## Rattus norvegicus Rpl10a, Large ribosomal subunit protein uL1 [P62907]

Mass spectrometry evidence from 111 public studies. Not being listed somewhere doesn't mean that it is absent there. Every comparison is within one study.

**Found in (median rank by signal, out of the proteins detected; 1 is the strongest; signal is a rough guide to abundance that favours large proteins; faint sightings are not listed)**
- thymus	rank 56 of 3800 (1 study)
- INS-1 cells	rank 78 of 5000 (1 study)
- R28 cells	rank 110 of 4200 (1 study)
- RCS cells	rank 120 of 3400 (1 study)
- cultured neuronal cells	rank 180 of 6300 (1 study)
- INS-1 832/13 cells	rank 140 of 3200 (1 study)
- spleen	rank 150 of 2600 (1 study)
- submandibular gland	rank 200 of 4700 (1 study)
- bone marrow mesenchymal stromal cells	rank 260 of 7300 (1 study)
- Sertoli cells	rank 210 of 4400 (1 study)
- glomerulus	rank 260 of 6200 (1 study)
- INS-1E cells	rank 280 of 6300 (2 studies, 180 to 390)
- cortical neurons	rank 260 of 4700 (1 study)
- testis	rank 230 of 2900 (3 studies, 110 to 240)
- prostate	rank 280 of 3900 (1 study)
- lung	rank 370 of 6400 (2 studies, 290 to 440)
- NR8383 cells	rank 280 of 3700 (2 studies, 95 to 460)
- liver	rank 270 of 3300 (12 studies, middle half 250 to 400)
- kidney tubules	rank 370 of 5900 (1 study)
- spermatids	rank 310 of 4200 (1 study)
- spermatocytes	rank 320 of 4300 (1 study)
- heart primordium	rank 420 of 7200 (1 study)
- astrocytes	rank 240 of 2200 (2 studies, 230 to 250)
- PC12 cells	rank 310 of 3600 (3 studies, 300 to 330)
- liver microtissues	rank 160 of 880 (1 study)
- cardiac fibroblasts	rank 300 of 2800 (1 study)
- cardiomyocytes	rank 340 of 3500 (4 studies, 280 to 540)
- ependymal cells	rank 210 of 1100 (1 study)
- tendon	rank 97 of 220 (1 study)
- skeletal muscle	rank 280 of 1700 (1 study)
- kidney	rank 370 of 2900 (5 studies, 210 to 410)
- C6 cells	rank 240 of 1100 (2 studies)
- frontal cortex	rank 550 of 5800 (2 studies, 330 to 770)
- left ventricle	rank 540 of 5400 (1 study)
- left atrium	rank 550 of 5600 (1 study)
- ovary	rank 360 of 2400 (1 study)
- primitive heart tube	rank 630 of 7100 (1 study)
- primary hepatocytes	rank 350 of 2200 (1 study)
- atrial cardiomyocytes	rank 500 of 4400 (1 study)
- right atrium	rank 580 of 5700 (1 study)
- heart ventricle	rank 380 of 2100 (1 study)
- oligodendrocyte precursor cells	rank 510 of 3400 (1 study)
- cardiomyocyte-neuron co-culture	rank 430 of 2500 (1 study)
- right ventricle	rank 500 of 3200 (2 studies, 470 to 520)
- muscle	rank 380 of 1400 (1 study)
- colon	rank 430 of 1800 (1 study)
- medial amygdala	rank 690 of 4500 (1 study)
- brain	rank 570 of 3000 (8 studies, middle half 490 to 640)
- heart left ventricle	rank 600 of 3300 (4 studies, 380 to 870)
- heart	rank 510 of 2100 (13 studies, middle half 400 to 670)
- neurointermediate lobe of pituitary	rank 990 of 7400 (2 studies, 670 to 1300)
- trigeminal ganglion	rank 820 of 4800 (1 study)
- cerebral cortex	rank 770 of 3900 (1 study)
- spinal cord	rank 930 of 5500 (4 studies, 510 to 2700)
- tibialis anterior muscle	rank 320 of 640 (1 study)
- NR8383 macrophages	rank 500 of 1300 (1 study)
- neocortex	rank 870 of 3300 (1 study)
- periodontal ligament	rank 400 of 600 (1 study)
- biotube graft	rank 650 of 1600 (1 study)
- hippocampus	rank 1100 of 4200 (10 studies, middle half 740 to 1400)
- cerebellum molecular layer	rank 1300 of 5100 (1 study)
- lateral septum	rank 1200 of 3800 (1 study)
- cochlea	rank 900 of 2000 (1 study)
- cerebellar white matter	rank 1500 of 4900 (1 study)
- medial prefrontal cortex	rank 1600 of 4500 (1 study)
- spinal dorsal horn	rank 1200 of 1700 (1 study)
- nucleus accumbens	rank 2300 of 5900 (2 studies, 1600 to 2900)

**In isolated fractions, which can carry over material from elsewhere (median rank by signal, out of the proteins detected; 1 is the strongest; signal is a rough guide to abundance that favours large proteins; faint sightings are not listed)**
- liver, microsomes	rank 47 of 5400 (1 study)
- INS-1E cells, nucleus	rank 130 of 9300 (1 study)
- L6 myoblasts, membranes	rank 110 of 6200 (1 study)
- INS-1E cells, membranes	rank 160 of 9300 (1 study)
- spermatids, manchette	rank 81 of 1700 (1 study)
- brain, synaptic vesicles	rank 250 of 3200 (1 study)
- forebrain, nucleus	rank 130 of 850 (1 study)
- INS-1E cells, cytoplasm	rank 450 of 6800 (1 study)
- primary hepatocytes, culture medium	rank 180 of 720 (1 study)
- neonatal ventricular myocytes, culture medium	rank 180 of 620 (1 study)
- BxPC-3 cells, extracellular vesicles (Homo sapiens with Rattus norvegicus)	rank 230 of 960 (1 study)
- NR8383 cells, culture medium	rank 220 of 780 (1 study)
- hippocampus, synaptosomes	rank 440 of 2100 (1 study)
- cultured neuronal cells, culture medium	rank 540 of 2900 (1 study)
- right ventricle, mitochondria	rank 500 of 2500 (1 study)
- frontal cortex, synaptosomes	rank 1100 of 6700 (1 study)
- striatum, membranes	rank 700 of 2400 (1 study)
- hippocampus, synaptoneurosomes	rank 1100 of 3800 (1 study)

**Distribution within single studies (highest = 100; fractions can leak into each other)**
- liver 100, spleen 68, skeletal muscle 52, kidney 48, down to brain 25
- liver 100, testis 73, kidney 63, brain 40
- fractions of INS-1E cells: nucleus 100, membranes 45, whole 40, cytoplasm 21

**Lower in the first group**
- 1 day of differentiation vs undifferentiated myoblasts [membrane-enriched fraction of rat L6 myoblast cell line differentiated into myotubes]: 1.5x (n=3)
- 7-day myotubes vs undifferentiated myoblasts [membrane-enriched fraction of rat L6 myoblast cell line differentiated into myotubes]: 1.8x (n=3)

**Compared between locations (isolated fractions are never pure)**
- brain vs liver [Rattus norvegicus]: 2.4x lower (n=3)
- cytoplasm vs total lysate [Rattus norvegicus INS-1E cells]: 2.4x lower (n=3)
- nucleus vs total lysate [Rattus norvegicus INS-1E cells]: 2.2x higher (n=3)
- kidney vs liver [Rattus norvegicus]: 1.7x lower (n=3)
- liver vs brain [Rattus norvegicus]: 3.8x higher (n=8, technical repeats)
- skeletal muscle vs liver, both fresh frozen [Rattus norvegicus]: 2.9x lower (n=4)
- testis vs liver, both fresh frozen [Rattus norvegicus]: 1.8x lower (n=4)